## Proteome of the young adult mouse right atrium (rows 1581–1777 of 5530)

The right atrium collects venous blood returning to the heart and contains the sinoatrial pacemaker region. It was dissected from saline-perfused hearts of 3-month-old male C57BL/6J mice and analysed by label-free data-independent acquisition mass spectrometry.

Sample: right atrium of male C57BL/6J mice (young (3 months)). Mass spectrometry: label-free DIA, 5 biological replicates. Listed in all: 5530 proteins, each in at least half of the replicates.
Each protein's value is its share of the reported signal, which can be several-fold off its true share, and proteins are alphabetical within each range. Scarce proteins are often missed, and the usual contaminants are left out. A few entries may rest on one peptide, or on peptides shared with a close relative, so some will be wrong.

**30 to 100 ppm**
• Ablim2
• Abr
• Acp1
• Adhfe1
• Adrm1
• Agpat5
• Aimp1
• Aldob
• Ank3
• Anpep
• Anxa3
• Apeh
• Arf4
• Arl2
• Arpc1a
• Arpp19
• Asl
• Bcs1l
• Bpifa3
• Cacybp
• Camk2g
• Capns1
• Caprin1
• Card19
• Carhsp1
• Carnmt1
• Casp6
• Cbr3
• Cds2
• Cfi
• Cmas
• Cmc1
• Cmc2
• Comt
• Cox5a
• Cpne3
• Cpox
• Creld1
• Csnk2a1
• Ctnnb1
• Cul1
• Cul3
• Cyfip1
• Cyp4b1
• Czib
• Dctn4
• Ddx17
• Dnm1
• Dpt
• Drg2
• Dync2i1
• Dynlt3
• Ecpas
• Eftud2
• Eif3m
• Emc2
• Emc4
• Emc6
• Enah
• Erap1
• Erlin2
• Fahd1
• Fam98a
• Farsa
• Fbxo6
• Fdxr
• Flii
• G3bp2
• Get3
• Gfus
• Gls
• Gmppa
• Gmppb
• Gnb5
• Gng12
• Gpm6a
• Gpx7
• Grpel1
• Hcfc1
• Herc4
• Hmga1
• Htra2
• Huwe1
• Iigp1
• Impdh2
• Inhca
• Itpr3
• Krt7
• Ktn1
• Lama4
• Lemd2
• Loxl1
• Ltbp1
• Magt1
• Map2k4
• Map2k6
• Map6
• Mapkapk2
• Mcur1
• Mecp2
• Mfn2
• Mrc1
• Mrpl17
• Mrpl19
• Mrpl21
• Mrpl3
• Mrpl39
• Mrps15
• Mrps26
• Mrps28
• Mrps33
• Mydgf
• Myo1d
• Myzap
• Naga
• Ndufaf2
• Nhlrc2
• Nop56
• Npr3
• Nudt19
• Nudt6
• Nudt7
• Oxnad1
• P01644 Ig kappa chain V-V region HP R16.7
• P01864 Ig gamma-2A chain C region secreted form
• P4ha1
• Parva
• Pcnp
• Pebp1
• Pecam1
• Pgm2
• Plin1
• Plin2
• Plvap
• Pmpcb
• Popdc2
• Ppic
• Ppp1cc
• Praf2
• Prep
• Prkag1
• Prkag2
• Prxl2a
• Psmb8
• Ptpa
• Purb
• Rab3b
• Rab5b
• Rabac1
• Rcc1
• Rpl27
• Sar1a
• Scrn3
• Sec23ip
• Serpinb1a
• Set
• Sf3b1
• Sf3b6
• Sirt5
• Slc29a1
• Sncg
• Snrpg
• Snx6
• Sod3
• Spg7
• Srp9
• Srrm1
• Stat1
• Stat3
• Stxbp3
• Supv3l1
• Tars2
• Tfrc
• Tjp1
• Tma7
• Tmem35a
• Tnni3k
• Tomm34
• Top2b
• Uba2
• Ucp3
• Usp15
• Vta1
• Vwf
• Xpnpep1

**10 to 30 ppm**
• Coa7
• Copg2
• Cops5
• Efl1
• Gpam
• Mrpl2
• Pmm2
• Pnpt1
• Ppox
• Rps6ka3
• Sec62
• Tmem177